Title: Solute carrier family 35 member C2 (Slc35c2), Mus musculus

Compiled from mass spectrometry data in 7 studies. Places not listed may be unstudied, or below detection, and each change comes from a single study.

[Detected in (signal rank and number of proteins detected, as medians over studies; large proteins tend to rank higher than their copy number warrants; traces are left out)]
* pancreas — #4300 of 7400 (2 studies, 3500 to 5100)
* microglia — #5000 of 7400 (1 study)
* spinal cord macrophages — #5400 of 8400 (1 study)
* pancreatic islets — #5600 of 8500 (2 studies, 5500 to 5700)

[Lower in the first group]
* IgE and IL-33 vs untreated — cultured primary mouse mast cells — 1.9× (n=4)

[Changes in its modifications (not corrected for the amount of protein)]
* S332 phosphorylation (Q8VCX2): MEK inhibitor vs DMSO — mouse Ba/F3 pro-B cells expressing JAK2 V617F — quantified only in DMSO (n=4)
* S332 phosphorylation (Q8VCX2): Ybx1 shRNA knockdown vs non-targeting shRNA — mouse Ba/F3 pro-B cells expressing JAK2 V617F — 1.7× lower (n=4)
* S335 phosphorylation (Q8VCX2): Ybx1 shRNA knockdown vs non-targeting shRNA — mouse Ba/F3 pro-B cells expressing JAK2 V617F — 1.8× lower (n=4)